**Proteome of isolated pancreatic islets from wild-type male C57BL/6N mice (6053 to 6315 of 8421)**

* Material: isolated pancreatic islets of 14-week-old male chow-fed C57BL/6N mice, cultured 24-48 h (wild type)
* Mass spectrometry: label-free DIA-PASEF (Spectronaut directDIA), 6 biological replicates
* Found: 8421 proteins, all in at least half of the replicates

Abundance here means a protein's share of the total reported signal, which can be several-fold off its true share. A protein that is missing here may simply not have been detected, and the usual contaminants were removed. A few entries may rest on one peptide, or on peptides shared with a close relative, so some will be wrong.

6053. Metap1d, Methionine aminopeptidase 1D, mitochondrial [Q9CPW9]; 13 ppm
6054. Txndc11, Thioredoxin domain-containing protein 11 [Q8K2W3]; 13 ppm
6055. Chd5, Chromodomain-helicase-DNA-binding protein 5 [A2A8L1]; 13 ppm
6056. Ddx49, Probable ATP-dependent RNA helicase DDX49 [Q4FZF3]; 13 ppm
6057. Gstm7, Glutathione S-transferase Mu 7 [Q80W21]; 13 ppm
6058. Prkcd, Protein kinase C delta type [P28867]; 13 ppm
6059. Cic, Protein capicua homolog [Q924A2]; 13 ppm
6060. Ldb1, LIM domain-binding protein 1 [P70662]; 13 ppm
6061. Diaph2, Protein diaphanous homolog 2 [O70566]; 13 ppm
6062. Tlcd3b, Ceramide synthase [Q7TNV1]; 13 ppm, seen in 5 of 6
6063. Ado, 2-aminoethanethiol dioxygenase [Q6PDY2]; 13 ppm
6064. Celf6, CUGBP Elav-like family member 6 [Q7TN33]; 13 ppm
6065. Tmem41a, Transmembrane protein 41A [Q9D8U2]; 13 ppm
6066. Jund, Transcription factor JunD [P15066]; 13 ppm
6067. Bloc1s1, Biogenesis of lysosome-related organelles complex 1 subunit 1 [O55102]; 13 ppm
6068. Gucy1b1, Guanylate cyclase soluble subunit beta-1 [O54865]; 13 ppm
6069. Fem1aa, Protein fem-1 homolog A-A [Q9Z2G1]; 13 ppm
6070. Ncoa6, Nuclear receptor coactivator 6 [Q9JL19]; 13 ppm
6071. Arhgap21, Rho GTPase-activating protein 21 [Q6DFV3]; 13 ppm
6072. Isl1, Insulin gene enhancer protein ISL-1 [P61372]; 13 ppm
6073. Josd2, Josephin-2 [Q9CR30]; 13 ppm
6074. Znf511, Zinc finger protein 511 [Q6P0X2]; 13 ppm
6075. Trappc14, Trafficking protein particle complex subunit 14 [Q3UTZ3]; 13 ppm
6076. Ric3, Protein RIC-3 [Q8BPM6]; 13 ppm
6077. Epc2, Enhancer of polycomb homolog 2 [Q8C0I4]; 13 ppm
6078. Mmaa, Methylmalonic aciduria type A homolog, mitochondrial [Q8C7H1]; 13 ppm
6079. Rem2, GTP-binding protein REM 2 [Q8VEL9]; 13 ppm
6080. Ngdn, Neuroguidin [Q9DB96]; 13 ppm
6081. Zwint, Outer kinetochore KNL1 complex subunit ZWINT [Q9CQU5]; 13 ppm
6082. Meis1, Homeobox protein Meis1 [Q60954]; 13 ppm, seen in 5 of 6
6083. Ly96, Lymphocyte antigen 96 [Q9JHF9]; 13 ppm
6084. Pde10a, cAMP and cAMP-inhibited cGMP 3',5'-cyclic phosphodiesterase 10A [Q8CA95]; 13 ppm, seen in 3 of 6
6085. Tagln3, Transgelin-3 [Q9R1Q8]; 13 ppm
6086. Taf5l, TAF5-like RNA polymerase II p300/CBP-associated factor-associated factor 65 kDa subunit 5L [Q91WQ5]; 13 ppm
6087. Mrpl42, Large ribosomal subunit protein mL42 [Q9CPV3]; 13 ppm
6088. Arl5a, ADP-ribosylation factor-like protein 5A [Q80ZU0]; 13 ppm
6089. Bloc1s5, Biogenesis of lysosome-related organelles complex 1 subunit 5 [Q8R015]; 13 ppm
6090. Fchsd1, F-BAR and double SH3 domains protein 1 [Q6PFY1]; 13 ppm
6091. Vezt, Vezatin [Q3ZK22]; 13 ppm
6092. Cab39l, Calcium-binding protein 39-like [Q9DB16]; 13 ppm
6093. Mrpl30, Large ribosomal subunit protein uL30m [Q9D7N6]; 13 ppm
6094. Bak1, Bcl-2 homologous antagonist/killer [O08734]; 13 ppm
6095. Top2a, DNA topoisomerase 2-alpha [Q01320]; 13 ppm
6096. Pde1c, Dual specificity calcium/calmodulin-dependent 3',5'-cyclic nucleotide phosphodiesterase 1C [Q64338]; 13 ppm
6097. Prpf18, Pre-mRNA-splicing factor 18 [Q8BM39]; 13 ppm
6098. Pomt1, Protein O-mannosyl-transferase 1 [Q8R2R1]; 13 ppm
6099. Zfp37, Zinc finger protein 37 [P17141]; 13 ppm
6100. Dpy19l4, Probable C-mannosyltransferase DPY19L4 [A2AJQ3]; 13 ppm
6101. Grb14, Growth factor receptor-bound protein 14 [Q9JLM9]; 13 ppm
6102. Rfx2, DNA-binding protein RFX2 [P48379]; 13 ppm
6103. Kdm5c, Lysine-specific demethylase 5C [P41230]; 13 ppm
6104. Xiap, E3 ubiquitin-protein ligase XIAP [Q60989]; 13 ppm
6105. Rfc5, Replication factor C subunit 5 [Q9D0F6]; 13 ppm
6106. Pign, GPI ethanolamine phosphate transferase 1 [Q9R1S3]; 13 ppm
6107. Olfml3, Olfactomedin-like protein 3 [Q8BK62]; 13 ppm
6108. Ppp1r12b, Protein phosphatase 1 regulatory subunit 12B [Q8BG95]; 13 ppm
6109. Tbc1d9, TBC1 domain family member 9 [Q3UYK3]; 13 ppm
6110. Cdk16, Cyclin-dependent kinase 16 [Q04735]; 13 ppm
6111. Mtcl2, Microtubule cross-linking factor 2 [E1U8D0]; 13 ppm
6112. Trit1, tRNA dimethylallyltransferase [Q80UN9]; 12 ppm
6113. Ubac1, Ubiquitin-associated domain-containing protein 1 [Q8VDI7]; 12 ppm
6114. Nup58, Nucleoporin p58/p45 [Q8R332]; 12 ppm
6115. Mtf1, Metal regulatory transcription factor 1 [Q07243]; 12 ppm
6116. Creb3, Cyclic AMP-responsive element-binding protein 3 [Q61817]; 12 ppm
6117. Sh2d5, SH2 domain-containing protein 5 [Q8JZW5]; 12 ppm, seen in 5 of 6
6118. Ptpn21, Tyrosine-protein phosphatase non-receptor type 21 [Q62136]; 12 ppm, seen in 5 of 6
6119. Hdac5, Histone deacetylase 5 [Q9Z2V6]; 12 ppm
6120. Smarcd1, SWI/SNF-related matrix-associated actin-dependent regulator of chromatin subfamily D member 1 [Q61466]; 12 ppm
6121. Angel2, Protein angel homolog 2 [Q8K1C0]; 12 ppm
6122. Mapk6, Mitogen-activated protein kinase 6 [Q61532]; 12 ppm
6123. Slc39a6, Zinc transporter ZIP6 [Q8C145]; 12 ppm
6124. Rassf6, Ras association domain-containing protein 6 [Q80UQ2]; 12 ppm
6125. Acot4, Peroxisomal succinyl-coenzyme A thioesterase [Q8BWN8]; 12 ppm
6126. Glipr2, Golgi-associated plant pathogenesis-related protein 1 [Q9CYL5]; 12 ppm
6127. Dnase2, Deoxyribonuclease-2-alpha [P56542]; 12 ppm
6128. Rpap2, Putative RNA polymerase II subunit B1 CTD phosphatase Rpap2 [Q8VC34]; 12 ppm
6129. Slc22a23, Solute carrier family 22 member 23 [Q3UHH2]; 12 ppm
6130. Polr2d, DNA-directed RNA polymerase II subunit RPB4 [Q9D7M8]; 12 ppm
6131. Slc4a10, Sodium-driven chloride bicarbonate exchanger [Q5DTL9]; 12 ppm
6132. Mgat1, Alpha-1,3-mannosyl-glycoprotein 2-beta-N-acetylglucosaminyltransferase [P27808]; 12 ppm
6133. Nhsl2, NHS-like protein 2 [B1AXH1]; 12 ppm
6134. Nip7, 60S ribosome subunit biogenesis protein NIP7 homolog [Q9CXK8]; 12 ppm
6135. Snx8, Sorting nexin-8 [Q8CFD4]; 12 ppm
6136. Galnt10, Polypeptide N-acetylgalactosaminyltransferase 10 [Q6P9S7]; 12 ppm
6137. Tada3, Transcriptional adapter 3 [Q8R0L9]; 12 ppm
6138. Eml5, Echinoderm microtubule-associated protein-like 5 [Q8BQM8]; 12 ppm
6139. Tsku, Tsukushi [Q8CBR6]; 12 ppm
6140. Mgll, Monoglyceride lipase [O35678]; 12 ppm
6141. Grik1, Glutamate receptor ionotropic, kainate 1 [Q60934]; 12 ppm, seen in 3 of 6
6142. Trim65, E3 ubiquitin-protein ligase TRIM65 [Q8BFW4]; 12 ppm
6143. Brd1, Bromodomain-containing protein 1 [G5E8P1]; 12 ppm
6144. Gtf2h3, General transcription factor IIH subunit 3 [Q8VD76]; 12 ppm
6145. Nptx2, Neuronal pentraxin-2 [O70340]; 12 ppm
6146. Hdac11, Histone deacetylase 11 [Q91WA3]; 12 ppm
6147. Gria1, Glutamate receptor 1 [P23818]; 12 ppm, seen in 5 of 6
6148. Sv2b, Synaptic vesicle glycoprotein 2B [Q8BG39]; 12 ppm
6149. Tmem175, Endosomal/lysosomal proton channel TMEM175 [Q9CXY1]; 12 ppm
6150. Phka2, Phosphorylase b kinase regulatory subunit alpha, liver isoform [Q8BWJ3]; 12 ppm
6151. Foxa2, Hepatocyte nuclear factor 3-beta [P35583]; 12 ppm
6152. Cdh6, Cadherin-6 [P97326]; 12 ppm
6153. P01878, Ig alpha chain C region; 12 ppm
6154. Cox18, Cytochrome c oxidase assembly protein COX18, mitochondrial [Q8VC74]; 12 ppm
6155. Myadm, Myeloid-associated differentiation marker [O35682]; 12 ppm
6156. Timm8b, Mitochondrial import inner membrane translocase subunit Tim8 B [P62077]; 12 ppm
6157. Bmp3, Bone morphogenetic protein 3 [Q8BHE5]; 12 ppm
6158. Scin, Scinderin [Q60604]; 12 ppm
6159. Dync2li1, Cytoplasmic dynein 2 light intermediate chain 1 [Q8K0T2]; 12 ppm
6160. Tfb2m, Dimethyladenosine transferase 2, mitochondrial [Q3TL26]; 12 ppm, seen in 5 of 6
6161. Nsmaf, Protein FAN [O35242]; 12 ppm
6162. Sik2, Serine/threonine-protein kinase SIK2 [Q8CFH6]; 12 ppm, seen in 4 of 6
6163. Igfbp2, Insulin-like growth factor-binding protein 2 [P47877]; 12 ppm
6164. Nsa2, Ribosome biogenesis protein NSA2 homolog [Q9CR47]; 12 ppm
6165. Acot6, Acyl-coenzyme A thioesterase 6 [Q32Q92]; 12 ppm, seen in 5 of 6
6166. Cpeb1, Cytoplasmic polyadenylation element-binding protein 1 [P70166]; 12 ppm
6167. Noc4l, Nucleolar complex protein 4 homolog [Q8BHY2]; 12 ppm
6168. Kiaa1671, Uncharacterized protein KIAA1671 [Q8BRV5]; 12 ppm
6169. Acsl6, Long-chain-fatty-acid--CoA ligase 6 [Q91WC3]; 12 ppm
6170. Slc12a4, Solute carrier family 12 member 4 [Q9JIS8]; 12 ppm
6171. Med11, Mediator of RNA polymerase II transcription subunit 11 [Q9D8C6]; 12 ppm
6172. Aff4, AF4/FMR2 family member 4 [Q9ESC8]; 12 ppm
6173. Pald1, Paladin [P70261]; 12 ppm
6174. Sptb, Spectrin beta chain, erythrocytic [P15508]; 12 ppm, seen in 5 of 6
6175. Kat6a, Histone acetyltransferase KAT6A [Q8BZ21]; 12 ppm
6176. Miga1, Mitoguardin 1 [Q4QQM5]; 12 ppm
6177. Kdm6a, Lysine-specific demethylase 6A [O70546]; 12 ppm
6178. Hdac8, Histone deacetylase 8 [Q8VH37]; 12 ppm
6179. Gcfc2, Intron Large complex component GCFC2 [Q8BKT3]; 12 ppm
6180. Gnmt, Glycine N-methyltransferase [Q9QXF8]; 12 ppm
6181. Nid1, Nidogen-1 [P10493]; 12 ppm
6182. Klhl42, Kelch-like protein 42 [Q8BFQ9]; 12 ppm
6183. Tti2, TELO2-interacting protein 2 [Q8BGV4]; 12 ppm
6184. Pxn, Paxillin [Q8VI36]; 12 ppm
6185. Kansl2, KAT8 regulatory NSL complex subunit 2 [Q8BQR4]; 12 ppm, seen in 5 of 6
6186. Psme3ip1, PSME3-interacting protein [Q91WE2]; 12 ppm
6187. Tmem41b, Transmembrane protein 41B [Q8K1A5]; 12 ppm
6188. Pgbd5, PiggyBac transposable element-derived protein 5 [D3YZI9]; 12 ppm
6189. Abhd17c, Alpha/beta hydrolase domain-containing protein 17C [Q8VCV1]; 12 ppm
6190. Nfic, Nuclear factor 1 C-type [P70255]; 12 ppm
6191. Edc3, Enhancer of mRNA-decapping protein 3 [Q8K2D3]; 12 ppm
6192. Lats1, Serine/threonine-protein kinase LATS1 [Q8BYR2]; 12 ppm
6193. Zfand2b, AN1-type zinc finger protein 2B [Q91X58]; 12 ppm
6194. Camsap2, Calmodulin-regulated spectrin-associated protein 2 [Q8C1B1]; 12 ppm
6195. Trim9, E3 ubiquitin-protein ligase TRIM9 [Q8C7M3]; 12 ppm
6196. Gsdme, Gasdermin-E [Q9Z2D3]; 12 ppm
6197. Ring1, E3 ubiquitin-protein ligase RING1 [O35730]; 12 ppm
6198. P4htm, Transmembrane prolyl 4-hydroxylase [Q8BG58]; 12 ppm
6199. Elmo1, Engulfment and cell motility protein 1 [Q8BPU7]; 12 ppm
6200. Sparc, SPARC [P07214]; 12 ppm
6201. Stk3, Serine/threonine-protein kinase 3 [Q9JI10]; 12 ppm
6202. Nos3, Nitric oxide synthase 3 [P70313]; 12 ppm, seen in 5 of 6
6203. Gstt3, Glutathione S-transferase theta-3 [Q99L20]; 12 ppm
6204. Tmem215, Transmembrane protein 215 [A7E1Z1]; 12 ppm
6205. Gemin5, Gem-associated protein 5 [Q8BX17]; 12 ppm
6206. Eif1ad, Probable RNA-binding protein EIF1AD [Q3THJ3]; 12 ppm
6207. Tmem176b, Transmembrane protein 176B [Q9R1Q6]; 12 ppm
6208. Lipt1, Lipoyl amidotransferase LIPT1, mitochondrial [Q8VCM4]; 12 ppm
6209. Klhl7, Kelch-like protein 7 [Q8BUL5]; 12 ppm, seen in 5 of 6
6210. Noc2l, Nucleolar complex protein 2 homolog [Q9WV70]; 12 ppm
6211. Polb, DNA polymerase beta [Q8K409]; 12 ppm
6212. Llph, Protein LLP homolog [Q9D945]; 12 ppm
6213. Snrpd2, Small nuclear ribonucleoprotein Sm D2 [P62317]; 12 ppm
6214. Phf2, Lysine-specific demethylase PHF2 [Q9WTU0]; 12 ppm
6215. Stbd1, Starch-binding domain-containing protein 1 [Q8C7E7]; 12 ppm, seen in 5 of 6
6216. Alkbh7, Alpha-ketoglutarate-dependent dioxygenase alkB homolog 7, mitochondrial [Q9D6Z0]; 12 ppm
6217. Meltf, Melanotransferrin [Q9R0R1]; 12 ppm
6218. Hspa12b, Heat shock 70 kDa protein 12B [Q9CZJ2]; 12 ppm
6219. Ppp1r16a, Protein phosphatase 1 regulatory subunit 16A [Q923M0]; 12 ppm
6220. Qpct, Glutaminyl-peptide cyclotransferase [Q9CYK2]; 12 ppm
6221. Gemin8, Gem-associated protein 8 [Q8BHE1]; 12 ppm, seen in 5 of 6
6222. Bst2, Bone marrow stromal antigen 2 [Q8R2Q8]; 12 ppm
6223. Map4k3, Mitogen-activated protein kinase kinase kinase kinase 3 [Q99JP0]; 12 ppm
6224. Slc41a1, Solute carrier family 41 member 1 [Q8BJA2]; 12 ppm
6225. Natd1, Protein NATD1 [Q9DBW3]; 12 ppm, seen in 5 of 6
6226. Bola2, BolA-like protein 2 [Q8BGS2]; 12 ppm
6227. Dpy19l1, Protein C-mannosyl-transferase DPY19L1 [A6X919]; 12 ppm, seen in 5 of 6
6228. Usf1, Upstream stimulatory factor 1 [Q61069]; 12 ppm
6229. Cpt1c, Palmitoyl thioesterase CPT1C [Q8BGD5]; 12 ppm
6230. Gpatch1, G patch domain-containing protein 1 [Q9DBM1]; 12 ppm
6231. Slc6a9, Sodium- and chloride-dependent glycine transporter 1 [P28571]; 12 ppm
6232. Samd10, Sterile alpha motif domain-containing protein 10 [Q7TST3]; 12 ppm
6233. Tex9, Testis-expressed protein 9 [Q9D845]; 12 ppm
6234. Kcnb1, Potassium voltage-gated channel subfamily B member 1 [Q03717]; 12 ppm
6235. Mthfd2l, Bifunctional methylenetetrahydrofolate dehydrogenase/cyclohydrolase 2, mitochondrial [D3YZG8]; 12 ppm
6236. Eogt, EGF domain-specific O-linked N-acetylglucosamine transferase [Q8BYW9]; 12 ppm
6237. Stxbp6, Syntaxin-binding protein 6 [Q8R3T5]; 12 ppm
6238. Mrpl17, Large ribosomal subunit protein bL17m [Q9D8P4]; 12 ppm
6239. Tbck, TBC domain-containing protein kinase-like protein [Q8BM85]; 12 ppm
6240. Stard13, StAR-related lipid transfer protein 13 [Q923Q2]; 12 ppm
6241. Igfbp3, Insulin-like growth factor-binding protein 3 [P47878]; 12 ppm
6242. Telo2, Telomere length regulation protein TEL2 homolog [Q9DC40]; 12 ppm
6243. Nsun7, Putative methyltransferase NSUN7 [Q14AW5]; 12 ppm
6244. Mars2, Methionine--tRNA ligase, mitochondrial [Q499X9]; 12 ppm
6245. Fer, Tyrosine-protein kinase Fer [P70451]; 12 ppm
6246. Cxxc1, CXXC-type zinc finger protein 1 [Q9CWW7]; 12 ppm
6247. Prickle1, Prickle-like protein 1 [Q3U5C7]; 12 ppm
6248. Lzts2, Leucine zipper putative tumor suppressor 2 [Q91YU6]; 12 ppm
6249. Otud7b, OTU domain-containing protein 7B [B2RUR8]; 12 ppm
6250. Ube3b, Ubiquitin-protein ligase E3B [Q9ES34]; 12 ppm
6251. Pan3, PAN2-PAN3 deadenylation complex subunit Pan3 [Q640Q5]; 12 ppm
6252. Soat1, Sterol O-acyltransferase 1 [Q61263]; 12 ppm
6253. Fnbp4, Formin-binding protein 4 [Q6ZQ03]; 12 ppm
6254. Dpysl5, Dihydropyrimidinase-related protein 5 [Q9EQF6]; 12 ppm
6255. H2-T23, H-2 class I histocompatibility antigen, D-37 alpha chain [P06339]; 12 ppm
6256. Cgref1, Cell growth regulator with EF hand domain protein 1 [Q8R1U2]; 12 ppm
6257. Ahsa2, Activator of 90 kDa heat shock protein ATPase homolog 2 [Q8N9S3]; 12 ppm
6258. Lect2, Leukocyte cell-derived chemotaxin-2 [O88803]; 12 ppm
6259. Arl6ip6, ADP-ribosylation factor-like protein 6-interacting protein 6 [Q8BH07]; 12 ppm
6260. Tmem177, Transmembrane protein 177 [Q8BPE4]; 12 ppm, seen in 5 of 6
6261. Csf1, Macrophage colony-stimulating factor 1 [P07141]; 12 ppm
6262. Wdr54, WD repeat-containing protein 54 [Q9R0D8]; 12 ppm
6263. Ing4, Inhibitor of growth protein 4 [Q8C0D7]; 12 ppm
6264. Fhod3, FH1/FH2 domain-containing protein 3 [Q76LL6]; 12 ppm
6265. Paxip1, PAX-interacting protein 1 [Q6NZQ4]; 12 ppm
6266. Dus2, tRNA-dihydrouridine(20) synthase [NAD(P)+]-like [Q9D7B1]; 12 ppm
6267. Steap2, Metalloreductase STEAP2 [Q8BWB6]; 12 ppm
6268. Slc1a7, Excitatory amino acid transporter 5 [Q8JZR4]; 12 ppm, seen in 4 of 6
6269. Trim50, E3 ubiquitin-protein ligase TRIM50 [Q810I2]; 12 ppm, seen in 5 of 6
6270. Cul7, Cullin-7 [Q8VE73]; 12 ppm, seen in 5 of 6
6271. Prkaa2, 5'-AMP-activated protein kinase catalytic subunit alpha-2 [Q8BRK8]; 12 ppm
6272. Kri1, Protein KRI1 homolog [Q8VDQ9]; 12 ppm
6273. Fez2, Fasciculation and elongation protein zeta-2 [Q6TYB5]; 12 ppm
6274. Tysnd1, Peroxisomal leader peptide-processing protease [Q9DBA6]; 12 ppm
6275. Gramd1b, Protein Aster-B [Q80TI0]; 12 ppm
6276. Rrp8, Ribosomal RNA-processing protein 8 [Q9DB85]; 12 ppm
6277. Vps41, Vacuolar protein sorting-associated protein 41 homolog [Q5KU39]; 12 ppm
6278. Dapp1, Dual adapter for phosphotyrosine and 3-phosphotyrosine and 3-phosphoinositide [Q9QXT1]; 12 ppm, seen in 5 of 6
6279. Cd274, Programmed cell death 1 ligand 1 [Q9EP73]; 12 ppm
6280. Foxo3, Forkhead box protein O3 [Q9WVH4]; 12 ppm
6281. Tent4b, Terminal nucleotidyltransferase 4B [Q68ED3]; 12 ppm
6282. Slc38a7, Sodium-coupled neutral amino acid transporter 7 [Q8BWH0]; 12 ppm, seen in 4 of 6
6283. Frmd8, FERM domain-containing protein 8 [Q3UFK8]; 12 ppm
6284. Prex1, Phosphatidylinositol 3,4,5-trisphosphate-dependent Rac exchanger 1 protein [Q69ZK0]; 12 ppm
6285. Nup188, Nucleoporin NUP188 [Q6ZQH8]; 12 ppm
6286. Snx10, Sorting nexin-10 [Q9CWT3]; 12 ppm
6287. Sh2b1, SH2B adapter protein 1 [Q91ZM2]; 12 ppm
6288. Rnaseh2b, Ribonuclease H2 subunit B [Q80ZV0]; 12 ppm
6289. Selenbp1, Methanethiol oxidase [P17563]; 12 ppm
6290. Malsu1, Mitochondrial assembly of ribosomal large subunit protein 1 [Q9CWV0]; 12 ppm
6291. Rusc1, AP-4 complex accessory subunit RUSC1 [Q8BG26]; 12 ppm
6292. Ace, Angiotensin-converting enzyme [P09470]; 12 ppm
6293. Slc39a10, Zinc transporter ZIP10 [Q6P5F6]; 12 ppm
6294. Slain1, SLAIN motif-containing protein 1 [Q68FF7]; 12 ppm
6295. Cuzd1, CUB and zona pellucida-like domain-containing protein 1 [P70412]; 12 ppm, seen in 5 of 6
6296. Trim44, Tripartite motif-containing protein 44 [Q9QXA7]; 12 ppm
6297. Ttc9c, Tetratricopeptide repeat protein 9C [Q810A3]; 12 ppm
6298. Rps6ka1, Ribosomal protein S6 kinase alpha-1 [P18653]; 12 ppm
6299. Bin3, Bridging integrator 3 [Q9JI08]; 12 ppm
6300. Atf6b, Cyclic AMP-dependent transcription factor ATF-6 beta [O35451]; 12 ppm
6301. Q8K039, Uncharacterized protein KIAA1143 homolog; 12 ppm
6302. Gipc2, PDZ domain-containing protein GIPC2 [Q9Z2H7]; 12 ppm
6303. Stn1, CST complex subunit STN1 [Q8K2X3]; 12 ppm
6304. Zbtb7a, Zinc finger and BTB domain-containing protein 7A [O88939]; 12 ppm
6305. Wrap53, Telomerase Cajal body protein 1 [Q8VC51]; 12 ppm, seen in 5 of 6
6306. Ppp1r10, Serine/threonine-protein phosphatase 1 regulatory subunit 10 [Q80W00]; 12 ppm
6307. Tdp1, Tyrosyl-DNA phosphodiesterase 1 [Q8BJ37]; 12 ppm
6308. Micall1, MICAL-like protein 1 [Q8BGT6]; 12 ppm
6309. Ccdc88c, Protein Daple [Q6VGS5]; 12 ppm
6310. Ptpru, Receptor-type tyrosine-protein phosphatase U [B1AUH1]; 12 ppm
6311. Atpaf1, ATP synthase mitochondrial F1 complex assembly factor 1 [Q811I0]; 12 ppm
6312. Ube2j2, Ubiquitin-conjugating enzyme E2 J2 [Q6P073]; 12 ppm
6313. Pbld1, Phenazine biosynthesis-like domain-containing protein 1 [Q9DCG6]; 12 ppm
6314. Hacl1, 2-hydroxyacyl-CoA lyase 1 [Q9QXE0]; 12 ppm
6315. Prss8, Prostasin [Q9ESD1]; 12 ppm